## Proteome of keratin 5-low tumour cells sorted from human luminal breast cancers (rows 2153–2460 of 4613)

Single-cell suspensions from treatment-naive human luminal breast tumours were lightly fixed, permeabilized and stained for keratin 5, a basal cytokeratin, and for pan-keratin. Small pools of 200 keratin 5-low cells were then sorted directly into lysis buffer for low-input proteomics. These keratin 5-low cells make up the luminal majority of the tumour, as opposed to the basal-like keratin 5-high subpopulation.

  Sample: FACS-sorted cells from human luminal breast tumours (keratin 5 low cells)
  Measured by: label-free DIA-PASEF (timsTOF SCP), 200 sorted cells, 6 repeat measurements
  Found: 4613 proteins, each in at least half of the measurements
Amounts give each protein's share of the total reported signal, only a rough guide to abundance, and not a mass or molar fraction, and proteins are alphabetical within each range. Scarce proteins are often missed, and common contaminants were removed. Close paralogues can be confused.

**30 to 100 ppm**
  AARS1 (Alanine--tRNA ligase, cytoplasmic)
  AATF (Protein AATF)
  ABCF2 (ATP-binding cassette sub-family F member 2)
  ACSS2 (Acetyl-coenzyme A synthetase, cytoplasmic)
  ACTR3B (Actin-related protein 3B)
  ACY1 (Aminoacylase-1)
  AGO3 (Protein argonaute-3)
  AGO4 (Protein argonaute-4)
  AGPAT5 (1-acyl-sn-glycerol-3-phosphate acyltransferase epsilon)
  AHSA1 (Activator of 90 kDa heat shock protein ATPase homolog 1)
  ALDOC (Fructose-bisphosphate aldolase C)
  ALG1 (Chitobiosyldiphosphodolichol beta-mannosyltransferase)
  ANO6 (Anoctamin-6)
  ANP32E (Acidic leucine-rich nuclear phosphoprotein 32 family member E)
  APOOL (MICOS complex subunit MIC27)
  ARFIP2 (Arfaptin-2)
  ARGLU1 (Arginine and glutamate-rich protein 1)
  ARHGDIB (Rho GDP-dissociation inhibitor 2)
  ARHGEF12 (Rho guanine nucleotide exchange factor 12)
  ARHGEF2 (Rho guanine nucleotide exchange factor 2)
  ARID1A (AT-rich interactive domain-containing protein 1A)
  ARID1B (AT-rich interactive domain-containing protein 1B)
  ARL6IP1 (ADP-ribosylation factor-like protein 6-interacting protein 1)
  ARL8A (ADP-ribosylation factor-like protein 8A)
  ARMCX1 (Armadillo repeat-containing X-linked protein 1)
  ATAD2 (ATPase family AAA domain-containing protein 2)
  ATP2B1 (Plasma membrane calcium-transporting ATPase 1)
  ATP6V1H (V-type proton ATPase subunit H)
  ATXN2L (Ataxin-2-like protein)
  BACC1 (BPTF-associated chromatin complex component 1)
  BAX (Apoptosis regulator BAX)
  BAZ1B (Tyrosine-protein kinase BAZ1B)
  BDH2 (Dehydrogenase/reductase SDR family member 6)
  BZW1 (eIF5-mimic protein 2)
  CAD (Multifunctional protein CAD)
  CAMK2D (Calcium/calmodulin-dependent protein kinase type II subunit delta)
  CC2D1A (Coiled-coil and C2 domain-containing protein 1A)
  CCDC124 (Coiled-coil domain-containing protein 124)
  CCDC6 (Coiled-coil domain-containing protein 6)
  CDC40 (Pre-mRNA-processing factor 17)
  CDK2 (Cyclin-dependent kinase 2)
  CDV3 (Protein CDV3 homolog)
  CHCHD5 (Coiled-coil-helix-coiled-coil-helix domain-containing protein 5)
  CIZ1 (Cip1-interacting zinc finger protein)
  CNN2 (Calponin-2)
  CNOT1 (CCR4-NOT transcription complex subunit 1)
  CNPY3 (Protein canopy homolog 3)
  COPG2 (Coatomer subunit gamma-2)
  COPS3 (COP9 signalosome complex subunit 3)
  COQ8A (Atypical kinase COQ8A, mitochondrial)
  CPSF3 (Cleavage and polyadenylation specificity factor subunit 3)
  CPSF4 (Cleavage and polyadenylation specificity factor subunit 4)
  CREB1 (Cyclic AMP-responsive element-binding protein 1)
  CRIP2 (Cysteine-rich protein 2)
  CRMP1 (Dihydropyrimidinase-related protein 1)
  CRYBG1 (Beta/gamma crystallin domain-containing protein 1)
  CST3 (Cystatin-C)
  CUL4B (Cullin-4B)
  CZIB (CXXC motif containing zinc binding protein)
  DAB2IP (Disabled homolog 2-interacting protein)
  DBI (Acyl-CoA-binding protein)
  DBN1 (Drebrin)
  DBR1 (Lariat debranching enzyme)
  DCAF8 (DDB1- and CUL4-associated factor 8)
  DCTN1 (Dynactin subunit 1)
  DDI2 (Protein DDI1 homolog 2)
  DDX31 (ATP-dependent DNA helicase DDX31)
  DDX41 (Probable ATP-dependent RNA helicase DDX41)
  DDX51 (ATP-dependent RNA helicase DDX51)
  DERA (Deoxyribose-phosphate aldolase)
  DFFA (DNA fragmentation factor subunit alpha)
  DHRS2 (Dehydrogenase/reductase SDR family member 2, mitochondrial)
  DHX16 (Pre-mRNA-splicing factor ATP-dependent RNA helicase DHX16)
  DHX37 (Probable ATP-dependent RNA helicase DHX37)
  DIS3 (Exosome complex exonuclease RRP44)
  DMAC2L (ATP synthase subunit s, mitochondrial)
  DNAJB11 (DnaJ homolog subfamily B member 11)
  DNAJC8 (DnaJ homolog subfamily C member 8)
  DNLZ (DNL-type zinc finger protein)
  DNM1L (Dynamin-1-like protein)
  DNTTIP2 (Deoxynucleotidyltransferase terminal-interacting protein 2)
  DOCK6 (Dedicator of cytokinesis protein 6)
  DPYSL2 (Dihydropyrimidinase-related protein 2)
  DUSP23 (Dual specificity protein phosphatase 23)
  DYNC1I2 (Cytoplasmic dynein 1 intermediate chain 2)
  DYNC1LI1 (Cytoplasmic dynein 1 light intermediate chain 1)
  ECPAS (Proteasome adapter and scaffold protein ECM29)
  EHD1 (EH domain-containing protein 1)
  EIF2S2 (Eukaryotic translation initiation factor 2 subunit 2)
  EIF3G (Eukaryotic translation initiation factor 3 subunit G)
  EMC7 (Endoplasmic reticulum membrane protein complex subunit 7)
  EPHX2 (Bifunctional epoxide hydrolase 2)
  EVPL (Envoplakin)
  EXOSC10 (Exosome complex component 10)
  FAHD2A (Oxaloacetate tautomerase FAHD2A, mitochondrial)
  FAM136A (Protein FAM136A)
  FAM162A (Protein FAM162A)
  FARSA (Phenylalanine--tRNA ligase alpha subunit)
  FKBP1A (Peptidyl-prolyl cis-trans isomerase FKBP1A)
  FMR1 (Fragile X messenger ribonucleoprotein 1)
  FRG1 (Protein FRG1)
  GALK1 (Galactokinase)
  GARS1 (Glycine--tRNA ligase)
  GATC (Glutamyl-tRNA(Gln) amidotransferase subunit C, mitochondrial)
  GHDC (GH3 domain-containing protein)
  GMDS (GDP-mannose 4,6 dehydratase)
  GNS (N-acetylglucosamine-6-sulfatase)
  GOLPH3 (Golgi phosphoprotein 3)
  GPHN (Gephyrin)
  GRB2 (Growth factor receptor-bound protein 2)
  GTF2B (Transcription initiation factor IIB)
  GTPBP3 (5-taurinomethyluridine-[tRNA] synthase subunit GTPB3, mitochondrial)
  HDAC2 (Histone deacetylase 2)
  HDHD3 (Haloacid dehalogenase-like hydrolase domain-containing protein 3)
  HINT1 (Adenosine 5'-monophosphoramidase HINT1)
  HM13 (Signal peptide peptidase)
  HNRNPLL (Heterogeneous nuclear ribonucleoprotein L-like)
  HSD17B7 (3-keto-steroid reductase/17-beta-hydroxysteroid dehydrogenase 7)
  IDE (Insulin-degrading enzyme)
  IKBKB (Inhibitor of nuclear factor kappa-B kinase subunit beta)
  IMP3 (U3 small nucleolar ribonucleoprotein protein IMP3)
  INTS3 (Integrator complex subunit 3)
  ISOC1 (Isochorismatase domain-containing protein 1)
  JAK1 (Tyrosine-protein kinase JAK1)
  KDM3B (Lysine-specific demethylase 3B)
  KIF13B (Kinesin-like protein KIF13B)
  KIF1B (Kinesin-like protein KIF1B)
  KNOP1 (Lysine-rich nucleolar protein 1)
  KRAS (GTPase KRas)
  KRI1 (Protein KRI1 homolog)
  LACTB (Serine beta-lactamase-like protein LACTB, mitochondrial)
  LAD1 (Ladinin-1)
  LARP4 (La-related protein 4)
  LARP4B (La-related protein 4B)
  LAS1L (Ribosomal biogenesis protein LAS1L)
  LMAN2L (VIP36-like protein)
  LNPEP (Leucyl-cystinyl aminopeptidase)
  LPCAT1 (Lysophosphatidylcholine acyltransferase 1)
  LSM2 (U6 snRNA-associated Sm-like protein LSm2)
  MACF1 (Microtubule-actin cross-linking factor 1, isoforms 1/2/3/4/5)
  MAT1A (S-adenosylmethionine synthase isoform type-1)
  MBD1 (Methyl-CpG-binding domain protein 1)
  MCM5 (DNA replication licensing factor MCM5)
  MFSD10 (Major facilitator superfamily domain-containing protein 10)
  MISP (Mitotic interactor and substrate of PLK1)
  MMAA (Methylmalonic aciduria type A protein, mitochondrial)
  MMTAG2 (Multiple myeloma tumor-associated protein 2)
  MPRIP (Myosin phosphatase Rho-interacting protein)
  MRPL35 (Large ribosomal subunit protein bL35m)
  MRPL9 (Large ribosomal subunit protein bL9m)
  MSRB2 (Methionine-R-sulfoxide reductase B2, mitochondrial)
  MTAP (S-methyl-5'-thioadenosine phosphorylase)
  MUC5B (Mucin-5B)
  MVB12A (Multivesicular body subunit 12A)
  MYO1D (Unconventional myosin-Id)
  MYO5C (Unconventional myosin-Vc)
  NAAA (N-acylethanolamine-hydrolyzing acid amidase)
  NACA (Nascent polypeptide-associated complex subunit alpha, muscle-specific form)
  NAP1L1 (Nucleosome assembly protein 1-like 1)
  NCKAP1 (Nck-associated protein 1)
  NDUFA6 (NADH dehydrogenase [ubiquinone] 1 alpha subcomplex subunit 6)
  NENF (Neudesin)
  NFU1 (NFU1 iron-sulfur cluster scaffold homolog, mitochondrial)
  NFYC (Nuclear transcription factor Y subunit gamma)
  NIFK (MKI67 FHA domain-interacting nucleolar phosphoprotein)
  NKRF (NF-kappa-B-repressing factor)
  NLRX1 (NLR family member X1)
  NMNAT1 (Nicotinamide/nicotinic acid mononucleotide adenylyltransferase 1)
  NOP14 (Nucleolar protein 14)
  NPLOC4 (Nuclear protein localization protein 4 homolog)
  NSD3 (Histone-lysine N-methyltransferase NSD3)
  NSUN4 (5-cytosine rRNA methyltransferase NSUN4)
  NUP37 (Nucleoporin Nup37)
  OXA1L (Mitochondrial inner membrane protein OXA1L)
  P2RX4 (P2X purinoceptor 4)
  PACS1 (Phosphofurin acidic cluster sorting protein 1)
  PACSIN2 (Protein kinase C and casein kinase substrate in neurons protein 2)
  PAPSS1 (Bifunctional 3'-phosphoadenosine 5'-phosphosulfate synthase 1)
  PATZ1 (POZ-, AT hook-, and zinc finger-containing protein 1)
  PAXX (Protein PAXX)
  PBRM1 (Protein polybromo-1)
  PDF (Peptide deformylase, mitochondrial)
  PDS5B (Sister chromatid cohesion protein PDS5 homolog B)
  PEG3 (Paternally-expressed gene 3 protein)
  PFDN2 (Prefoldin subunit 2)
  PGP (Glycerol-3-phosphate phosphatase)
  PHF6 (PHD finger protein 6)
  PIGS (GPI-anchor transamidase component PIGS)
  PIGX (GPI alpha-1,4-mannosyltransferase I, stabilizing subunit)
  PIK3C2A (Phosphatidylinositol 4-phosphate 3-kinase C2 domain-containing subunit alpha)
  PITPNB (Phosphatidylinositol transfer protein beta isoform)
  PLOD1 (Procollagen-lysine,2-oxoglutarate 5-dioxygenase 1)
  PLOD2 (Procollagen-lysine,2-oxoglutarate 5-dioxygenase 2)
  PLOD3 (Multifunctional procollagen lysine hydroxylase and glycosyltransferase LH3)
  PLRG1 (Pleiotropic regulator 1)
  POLB (DNA polymerase beta)
  POLR1G (DNA-directed RNA polymerase I subunit RPA34)
  POLR2H (DNA-directed RNA polymerases I, II, and III subunit RPABC3)
  POLR2M (DNA-directed RNA polymerase II subunit GRINL1A)
  POLR3A (DNA-directed RNA polymerase III subunit RPC1)
  PPIL4 (Peptidyl-prolyl cis-trans isomerase-like 4)
  PPM1A (Protein phosphatase 1A)
  PPM1B (Protein phosphatase 1B)
  PPP2CA (Serine/threonine-protein phosphatase 2A catalytic subunit alpha isoform)
  PPP3CB (Serine/threonine-protein phosphatase 2B catalytic subunit beta isoform)
  PRCP (Lysosomal Pro-X carboxypeptidase)
  PRKACA (cAMP-dependent protein kinase catalytic subunit alpha)
  PRKAR1A (cAMP-dependent protein kinase type I-alpha regulatory subunit)
  PRPF38B (Pre-mRNA-splicing factor 38B)
  PRR14 (Proline-rich protein 14)
  PSMB7 (Proteasome subunit beta type-7)
  PSMD4 (26S proteasome non-ATPase regulatory subunit 4)
  PSMD7 (26S proteasome non-ATPase regulatory subunit 7)
  PSMD8 (26S proteasome non-ATPase regulatory subunit 8)
  PSME2 (Proteasome activator complex subunit 2)
  PSME3 (Proteasome activator complex subunit 3)
  PTPN1 (Tyrosine-protein phosphatase non-receptor type 1)
  PTPRA (Receptor-type tyrosine-protein phosphatase alpha)
  PTRH1 (Peptidyl-tRNA hydrolase)
  PURB (Transcriptional regulator protein Pur-beta)
  PWP1 (Periodic tryptophan protein 1 homolog)
  PWP2 (Periodic tryptophan protein 2 homolog)
  PYGB (Glycogen phosphorylase, brain form)
  RAD23B (UV excision repair protein RAD23 homolog B)
  RANBP3 (Ran-binding protein 3)
  RBM22 (Pre-mRNA-splicing factor RBM22)
  RBM28 (RNA-binding protein 28)
  RCC1L (RCC1-like G exchanging factor-like protein)
  RCL1 (RNA 3'-terminal phosphate cyclase-like protein)
  RECQL (ATP-dependent DNA helicase Q1)
  RFC4 (Replication factor C subunit 4)
  RFX1 (MHC class II regulatory factor RFX1)
  RNASET2 (Ribonuclease T2)
  RPLP2 (Large ribosomal subunit protein P2)
  RRAGC (Ras-related GTP-binding protein C)
  RRP1B (Ribosomal RNA processing protein 1 homolog B)
  RRP8 (Ribosomal RNA-processing protein 8)
  RSBN1 (Lysine-specific demethylase 9)
  RSRC2 (Arginine/serine-rich coiled-coil protein 2)
  S100A8 (Protein S100-A8)
  SARS1 (Serine--tRNA ligase, cytoplasmic)
  SCAF8 (SR-related and CTD-associated factor 8)
  SCFD1 (Sec1 family domain-containing protein 1)
  SEH1L (Nucleoporin SEH1)
  SEPTIN7 (Septin-7)
  SFXN4 (Sideroflexin-4)
  SH3BP4 (SH3 domain-binding protein 4)
  SHTN1 (Shootin-1)
  SIRT3 (NAD-dependent protein deacetylase sirtuin-3, mitochondrial)
  SKIC2 (Superkiller complex protein 2)
  SKIC3 (Superkiller complex protein 3)
  SLC12A2 (Solute carrier family 12 member 2)
  SLC35A4 (SLC35A4 upstream open reading frame protein)
  SLC35E1 (Solute carrier family 35 member E1)
  SMAP1 (Stromal membrane-associated protein 1)
  SMARCA1 (SWI/SNF-related matrix-associated actin-dependent regulator of chromatin subfamily A member 1)
  SMCHD1 (Structural maintenance of chromosomes flexible hinge domain-containing protein 1)
  SNRNP27 (U4/U6.U5 small nuclear ribonucleoprotein 27 kDa protein)
  SNX1 (Sorting nexin-1)
  SORL1 (Sortilin-related receptor)
  SORT1 (Sortilin)
  SPG7 (Mitochondrial inner membrane m-AAA protease component paraplegin)
  SRCAP (Helicase SRCAP)
  SRRM1 (Serine/arginine repetitive matrix protein 1)
  SRSF4 (Serine/arginine-rich splicing factor 4)
  STAT5A (Signal transducer and activator of transcription 5A)
  STAT5B (Signal transducer and activator of transcription 5B)
  STAU1 (Double-stranded RNA-binding protein Staufen homolog 1)
  STAU2 (Double-stranded RNA-binding protein Staufen homolog 2)
  STMN1 (Stathmin)
  STRN (Striatin)
  STX4 (Syntaxin-4)
  STX7 (Syntaxin-7)
  SYMPK (Symplekin)
  SYNGR2 (Synaptogyrin-2)
  TELO2 (Telomere length regulation protein TEL2 homolog)
  TES (Testin)
  TFB1M (Dimethyladenosine transferase 1, mitochondrial)
  TFB2M (Dimethyladenosine transferase 2, mitochondrial)
  TLN2 (Talin-2)
  TMX4 (Thioredoxin-related transmembrane protein 4)
  TP53RK (EKC/KEOPS complex subunit TP53RK)
  TPBG (Trophoblast glycoprotein)
  TPD52 (Tumor protein D52)
  TRIM3 (Tripartite motif-containing protein 3)
  TSG101 (Tumor susceptibility gene 101 protein)
  TSR1 (Pre-rRNA-processing protein TSR1 homolog)
  TSSC4 (U5 small nuclear ribonucleoprotein TSSC4)
  TTC28 (Tetratricopeptide repeat protein 28)
  TUBB3 (Tubulin beta-3 chain)
  UBA6 (Ubiquitin-like modifier-activating enzyme 6)
  UBE2G2 (Ubiquitin-conjugating enzyme E2 G2)
  UBE2L3 (Ubiquitin-conjugating enzyme E2 L3)
  UBE2N (Ubiquitin-conjugating enzyme E2 N)
  USP14 (Ubiquitin carboxyl-terminal hydrolase 14)
  UTP3 (Something about silencing protein 10)
  UTRN (Utrophin)
  VPS36 (Vacuolar protein-sorting-associated protein 36)
  VPS45 (Vacuolar protein sorting-associated protein 45)
  VPS72 (Vacuolar protein sorting-associated protein 72 homolog)
  WASHC5 (WASH complex subunit 5)
  WDR33 (pre-mRNA 3' end processing protein WDR33)
  WDR75 (WD repeat-containing protein 75)
  WDR82 (WD repeat-containing protein 82)
  WRNIP1 (ATPase WRNIP1)
  WTAP (Pre-mRNA-splicing regulator WTAP)
  YARS1 (Tyrosine--tRNA ligase, cytoplasmic)
  ZBTB7B (Zinc finger and BTB domain-containing protein 7B)